# Mus musculus Ccdc12 (Coiled-coil domain-containing protein 12) [Q8R344]

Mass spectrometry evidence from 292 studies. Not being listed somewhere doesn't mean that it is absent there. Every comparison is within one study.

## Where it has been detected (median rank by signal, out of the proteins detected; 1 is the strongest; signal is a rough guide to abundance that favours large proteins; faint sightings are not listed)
- pancreatic cancer cells	#780 of 7100 (1 study)
- cortical cultures	#320 of 1100 (1 study)
- blood myeloid cells	#810 of 6000 (1 study)
- renal proximal tubule cells	#600 of 2000 (1 study)
- natural killer cells	#1100 of 4600 (1 study)
- RIL-175 cells	#760 of 1900 (1 study)
- blood progenitor cells	#1600 of 8300 (1 study)
- embryonic cerebral cortex	#1400 of 6200 (2 studies, 890 to 1900)
- spermatocytes	#1500 of 7000 (1 study)
- activated splenocytes	#1300 of 5000 (1 study)
- bone marrow inflammatory monocytes	#1600 of 6700 (1 study)
- T cells	#1500 of 6100 (3 studies, 990 to 2700)
- fetal liver HSPCs	#1200 of 3800 (1 study)
- B cells	#1600 of 6000 (3 studies, 1300 to 4600)
- leukemia stem cells	#1600 of 6100 (2 studies, 1200 to 2000)
- Ba/F3 cells	#1600 of 5700 (1 study)
- Th17 cells	#1600 of 6000 (1 study)
- round spermatids	#1700 of 6100 (2 studies, 1600 to 1700)
- marginal zone B cells	#1500 of 4900 (1 study)
- pre-B cells	#1200 of 3000 (2 studies, 740 to 1700)
- splenic marginal zone B cells	#1500 of 4900 (1 study)
- mIMCD-3 cells	#1500 of 4700 (1 study)
- hematopoietic progenitor cells	#1900 of 6600 (1 study)
- microglia	#1800 of 6300 (7 studies, 1400 to 5100)
- pancreatic cancer organoids	#1600 of 5100 (1 study)
- kidney medullary cells	#1500 of 4200 (1 study)
- Hoxb8 progenitor cells	#1700 of 4800 (1 study)
- spleen B cells	#1900 of 5900 (2 studies, 1800 to 2000)
- Hoxb8-FL cells	#1300 of 2600 (1 study)
- small cell lung cancer cells	#1900 of 5700 (1 study)
- large intestine	#2200 of 7300 (1 study)
- spermatogonia	#2000 of 5900 (2 studies, 1600 to 2300)
- MutuDC cells	#2000 of 6400 (1 study)
- lung tumor-derived cells	#1100 of 1800 (1 study)
- naive CD8+ T cells	#1800 of 4700 (2 studies, 1200 to 2400)
- CD4+ T cells	#2200 of 7100 (6 studies, 1300 to 3400)
- oocytes	#1800 of 4700 (2 studies, 1400 to 2300)
- CD8+ T cells	#2200 of 6600 (13 studies, middle half 1600 to 2900)
- spleen T cells	#1600 of 3300 (1 study)
- retina	#1900 of 4800 (5 studies, 490 to 2700)
- neural retina	#2000 of 5300 (1 study)
- immortalized bone marrow-derived macrophages	#1800 of 4400 (5 studies, 1400 to 3000)
- neuroblastoma tumor	#2500 of 8200 (2 studies, 2400 to 2600)
- bone marrow pro/pre-B cells	#1800 of 4200 (1 study)
- bone marrow monocytes	#1800 of 4100 (1 study)
- cerebral microvessels	#1400 of 2300 (1 study)
- peritoneal macrophages	#2300 of 6800 (1 study)
- KPK cells	#1700 of 3700 (1 study)
- thymus	#2600 of 7800 (3 studies, 2300 to 2600)
- bone marrow neutrophils	#1800 of 3800 (2 studies, 1400 to 2200)
- BMA3.1A7 cells	#2200 of 5500 (1 study)
- forebrain	#2500 of 7600 (1 study)
- E0771 cells	#2300 of 6000 (1 study)
- naive CD4+ T cells	#1800 of 3500 (2 studies, 1500 to 2000)
- MEF cells	#2100 of 5100 (1 study)
- spinal cord stem cell cultures	#2700 of 7700 (1 study)
- KP-1 cells	#1900 of 3600 (1 study)
- Th2 cells	#2600 of 7200 (2 studies, 1700 to 3500)
- AML cells	#2300 of 5600 (1 study)
- blood basophils	#1900 of 3700 (1 study)
- neocortex	#2200 of 5100 (1 study)
- preMegE bone marrow progenitors	#2000 of 4200 (1 study)
- pancreatic epithelial cells	#2300 of 5400 (1 study)
- posterior presomitic mesoderm	#2700 of 7400 (1 study)
- late 1-cell embryo	#2300 of 5200 (2 studies, 2000 to 2600)
- colon epithelial cells	#2600 of 6800 (3 studies, 2300 to 3000)
- GT1-7 cells	#2100 of 4200 (1 study)
- fibroblasts	#2600 of 6400 (2 studies, 1700 to 3500)
- MII oocytes	#2400 of 5200 (2 studies, 2300 to 2400)
- CGR8 cells	#2500 of 6000 (1 study)
- lineage-negative bone marrow cells	#2100 of 4000 (1 study)
- cortical neurons	#2900 of 6900 (3 studies, 1200 to 3800)
- cardiac outflow tract	#2700 of 6200 (1 study)
- intestine	#3000 of 7600 (3 studies, 2500 to 3200)
- neural stem cells	#2200 of 4000 (3 studies, 1300 to 2400)
- spinal cord neural stem cells	#2600 of 5400 (1 study)
- blastocyst	#2500 of 5200 (2 studies, 2400 to 2600)
- gastruloids	#2600 of 5500 (1 study)
- somites	#3100 of 7500 (1 study)
- mast cells	#2900 of 6600 (1 study)
- glomerulus	#2800 of 6200 (2 studies, 2500 to 3200)
- embryonic fibroblasts	#2900 of 6400 (16 studies, middle half 2500 to 4000)
- mammary tumor cells	#1900 of 2700 (1 study)
- inhibitory forebrain neurons	#2200 of 3800 (1 study)
- embryonic stem cells	#2600 of 5100 (22 studies, middle half 2000 to 3000)
- head	#2800 of 5800 (1 study)
- spleen	#3300 of 8100 (7 studies, 1600 to 5300)
- hepatoma cells	#3400 of 8600 (1 study)
- pluripotent stem cells	#3100 of 7000 (1 study)
- small intestine	#2600 of 5200 (1 study)
- intestinal organoids	#2700 of 5300 (2 studies, 2600 to 2800)
- embryo head	#3200 of 7400 (1 study)
- LM3 cells	#2800 of 5800 (1 study)
- preCFU-E bone marrow progenitors	#2500 of 4400 (1 study)
- lung tumor	#2500 of 4400 (1 study)
- kidney	#3300 of 7500 (4 studies, 2000 to 4200)
- diaphragm	#3000 of 6100 (1 study)
- embryo	#2800 of 5400 (2 studies, 2800 to 2900)
- muscle stem cells	#2900 of 5900 (2 studies, 2700 to 3200)
- liver sinusoidal endothelial cells	#3100 of 6500 (1 study)
- lung neutrophils	#2400 of 3800 (1 study)
- preosteoclasts	#2900 of 5600 (1 study)
- cultured microglia	#3300 of 7000 (1 study)
- morula	#2600 of 4300 (2 studies, 2200 to 3100)
- colon epithelium (Mus musculus with Citrobacter rodentium)	#3200 of 6300 (1 study)
- Neuro-2a cells	#3500 of 7200 (2 studies, 3300 to 3700)
- NIH-3T3 cells	#3200 of 6200 (4 studies, 2400 to 3400)
- skeletal muscle	#2900 of 5100 (2 studies, 2000 to 3900)
- skin fibroblasts	#3000 of 5400 (1 study)
- heart	#3000 of 5300 (2 studies, 1800 to 4100)
- C2C12 cells	#3500 of 7200 (1 study)
- cytotoxic T cells	#3300 of 6600 (5 studies, 1900 to 4100)
- lymph node T cells	#3400 of 7000 (1 study)
- anterior presomitic mesoderm	#3600 of 7500 (1 study)
- induced regulatory T cells	#2500 of 3800 (1 study)
- primary myoblasts	#2700 of 4100 (1 study)
- Hoxb8-derived neutrophils	#2600 of 3900 (1 study)
- BV-2 cells	#3300 of 6200 (3 studies, 1400 to 3400)
- liver	#3400 of 6400 (24 studies, middle half 2800 to 4200)
- ovary	#3500 of 6900 (2 studies, 2900 to 4100)
- colon	#3800 of 8200 (4 studies, 1800 to 5300)
- pancreatic islets	#3600 of 7200 (4 studies, 3200 to 5500)
- late 2-cell embryo	#3100 of 5200 (2 studies, 2900 to 3300)
- splenic red pulp macrophages	#3500 of 6400 (1 study)
- cortical GFP-negative cells	#3000 of 4700 (1 study)
- testis	#3900 of 7800 (4 studies, 2400 to 4900)
- pancreas	#3900 of 7900 (1 study)
- J774A.1 cells	#3400 of 5900 (1 study)
- LLC cells	#3300 of 5500 (1 study)
- RAW264.7 cells	#3500 of 6200 (1 study)
- CLU177 cells	#2800 of 4100 (1 study)
- podocytes	#4000 of 7400 (1 study)
- IMG microglial cells	#4200 of 8100 (1 study)
- intestinal epithelial cells	#4000 of 7300 (1 study)
- brown adipose tissue	#3900 of 7000 (2 studies, 3500 to 4300)
- MH22a cells	#3800 of 6300 (1 study)
- hippocampus	#4000 of 6800 (1 study)
- lung	#4000 of 6800 (8 studies, middle half 2400 to 4900)
- bone marrow-derived macrophages	#3800 of 6300 (5 studies, 2900 to 4300)
- B16-F10 cells	#4200 of 7400 (1 study)
- hepatocytes	#4000 of 6600 (3 studies, 1900 to 5300)
- visceral adipose tissue	#4600 of 8700 (1 study)
- femur	#3900 of 6200 (1 study)
- Hepa 1-6 cells	#3900 of 6100 (2 studies, 2600 to 5200)
- pelvis	#4000 of 6100 (1 study)
- subcutaneous adipose tissue	#4800 of 8700 (1 study)
- γδT17 cells	#4100 of 6100 (1 study)
- cerebral cortex	#4300 of 6800 (3 studies, 770 to 5800)
- cortex	#4300 of 6700 (1 study)
- ML-1 cells	#4500 of 7000 (1 study)
- tenocytes	#4200 of 6200 (1 study)
- kidney glomerulus	#5100 of 8800 (1 study)
- brain	#5000 of 8100 (6 studies, 4500 to 5700)
- spinal cord macrophages	#5100 of 8400 (1 study)
- glomeruli	#5500 of 9700 (1 study)
- gonadal white adipocytes	#5200 of 7600 (1 study)
- striatum	#5600 of 8800 (1 study)
- thalamus	#5700 of 8800 (1 study)
- MIN6 cells	#5700 of 8300 (1 study)

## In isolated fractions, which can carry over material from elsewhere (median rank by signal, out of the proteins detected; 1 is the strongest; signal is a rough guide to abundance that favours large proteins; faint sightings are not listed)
- embryonic stem cells, acid-extracted histones	#260 of 1200 (1 study)
- embryonic stem cells, chromatin	#800 of 7900 (1 study)
- embryonic stem cells, nucleus	#830 of 6700 (1 study)
- liver, pericentric heterochromatin	#600 of 2100 (1 study)
- brain microvessels, microvascular fragments	#1500 of 9100 (1 study)
- pluripotent stem cells, chromatin	#1400 of 5600 (1 study)
- C2C12 cells, nucleus	#1500 of 5800 (1 study)
- bone marrow, cytoplasm	#2000 of 8000 (1 study)

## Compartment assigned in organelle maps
- nucleus, non-chromatin	E14TG2a cells

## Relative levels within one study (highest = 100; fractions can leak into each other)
- blastocyst 100, MII oocytes 86, late 1-cell embryo 74, morula 54, down to 8-cell embryo 41
- microglia 100, BV-2 cells 20, cultured microglia 19
- large intestine 100, small intestine 73, liver 52, kidney 45, down to spleen 20

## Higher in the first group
- wild-type C. rodentium-attached cells (6 dpi) vs uninfected [EpCAM+ colonic epithelial cells sorted from distal colon of C57BL/6 mice]: 1.5× (n=3)
- CRM12 C. rodentium-attached cells (6 dpi) vs uninfected [EpCAM+ colonic epithelial cells sorted from distal colon of C57BL/6 mice]: 1.6× (n=3)
- LPS (6 h) vs untreated [immortalized mouse macrophages (wild type)]: 2.1× (n=3)
- LPS (24 h) vs untreated [immortalized mouse macrophages (wild type)]: 1.8× (n=3)
- LPS (6 h) vs untreated, in MARCKS knockout cells [immortalized mouse macrophages with CRISPR MARCKS knockout]: 1.7× (n=3)
- wild-type Citrobacter rodentium infection vs uninfected [intestinal epithelial cells isolated from the colon of mice]: 1.6× (n=2)
- hepatocyte-specific Atg7 knockout vs control [cytoplasmic fraction of livers from 3-month-old C57BL/6 mice]: 5×
- valinomycin vs vehicle [mouse NIH-3T3 fibroblasts]: quantified only in Valinomycin (n=3)
- 14-week-old vs 4-week-old females [paw skin (dermis and epidermis) of C57BL/6J mice]: 1.9× (n=4)

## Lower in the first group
- TLR9 ligand added vs none, in wild-type B cells stimulated with anti-IgM and anti-CD40 [splenic CD23+ B cells from mice, purified and stimulated in vitro]: 1.6× (n=4)
- TLR9 ligand added vs none, in Rock1 knockout B cells stimulated with anti-IgM and anti-CD40 [splenic CD23+ B cells from mice, purified and stimulated in vitro]: 1.5× (n=4)
- CD3/CD28 activation for 48 h vs non-stimulated, empty vector [primary CD4+ T cells from mice transduced with an empty vector]: 1.6× (n=4)
- Ctu1 knockout vs control, both with 50 nM rapamycin [mouse EPP2 pancreatic cancer cells with doxycycline-induced Cas9]: 1.6× (n=5)
- Elp3 knockout vs control, both with 50 nM rapamycin [mouse EPP2 pancreatic cancer cells with doxycycline-induced Cas9]: 1.7× (n=5)
- 50 nM rapamycin (40 h) vs DMSO in Ctu1 knockout cells [mouse EPP2 pancreatic cancer cells with doxycycline-induced Cas9]: 1.6× (n=5)
- 50 nM rapamycin (40 h) vs DMSO in Elp3 knockout cells [mouse EPP2 pancreatic cancer cells with doxycycline-induced Cas9]: 1.9× (n=5)
- day 4 neutrophils vs day 0 progenitors, control cells [neutrophils differentiated from mouse Hoxb8 cells for 4 days vs mouse Hoxb8 cell-derived progenitors, before differentiation]: 1.9× (n=3)
- differentiated enterocyte-like state (Wnt inhibition with IWP-2) vs crypt-like state (Wnt stimulation with CHIR99021) [mini-gut organoids grown from mouse Lgr5+ intestinal stem cells in Matrigel]: 2.1× (n=3)
- differentiated (Wnt inhibition, IWP-2) vs crypt-like (Wnt stimulation, CHIR99021) [mini-gut organoids grown in Matrigel from mouse Lgr5+ intestinal stem cells]: 2.1× (n=3)
- late 2-cell embryo vs late 1-cell embryo [mouse oocytes and preimplantation embryos]: 1.6× (n=3)
- IgE, IL-4 and IL-33 vs untreated [cultured primary mouse mast cells]: 1.8× (n=4)
- postnatal day 5 vs day 2 [oocytes isolated from mouse ovaries]: 3.1× (n=6)
- beta-cell Vps41 knockout vs floxed control [pancreatic islets of female mice]: 1.8× (n=3)
- 24 h 2D culture of primary hepatocytes vs whole liver [primary hepatocytes isolated from liver of adult male C57BL/6NTac mice and 2D-cultured vs liver of adult male C57BL/6NTac mice]: 2.4× (n=8)
- heat stress vs control [mouse RAW264.7 macrophage cells]: 1.6× (n=3)
- zygotene vs leptotene spermatocytes [sorted male germ cells from mouse testis]: 2.2× (n=3)
- hypoxia vs normoxia, wild type [murine T cells]: 1.6× (n=4)

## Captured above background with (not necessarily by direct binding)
- wild-type Morc3-3xFLAG rescue pull-down vs untagged control pull-down [anti-FLAG pull-downs from crosslinked chromatin of mouse embryonic stem cells]: quantified only in Morc3 wt rescue (n=3)
- biotin-labelled p300 proximity pull-down vs no-biotin control [streptavidin pull-downs from mouse gastruloids expressing a p300 proximity-labelling fusion]: 2.2× (n=3)
- wild-type SFPQ pull-down vs empty vector [co-immunoprecipitations from mouse N2A cells expressing HA-tagged human SFPQ variants or empty vector]: 3× (n=4)
- altSFPQ pull-down vs empty vector [co-immunoprecipitations from mouse N2A cells expressing HA-tagged human SFPQ variants or empty vector]: 2.1× (n=4)
- KLF5 antibody pull-down vs IgG control [anti-KLF5 and control IgG immunoprecipitations from mouse trophoblast stem cells]: quantified only in TSC KLF5 (n=3)

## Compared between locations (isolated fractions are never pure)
- nucleus vs whole cell input [mouse neural stem cells]: 1.6× higher (n=4)
- sorted mast cells vs total peritoneal exudate cells [Mus musculus]: 2.4× lower (n=6)
- outer nuclear layer vs photoreceptor segments, in control mice [Mus musculus]: 9.1× higher (n=6)
- thymus vs spleen [Mus musculus]: 2× higher (n=3)

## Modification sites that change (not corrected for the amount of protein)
- S165 phosphorylation (Q8R344): JAK2 V617F vs wild-type JAK2, both untreated [mouse Ba/F3 pro-B cells expressing JAK2]: 2.3× higher (n=4)
- S165 phosphorylation (Q8R344): MEK inhibitor vs DMSO [mouse Ba/F3 pro-B cells expressing JAK2 V617F]: 1.6× higher (n=4)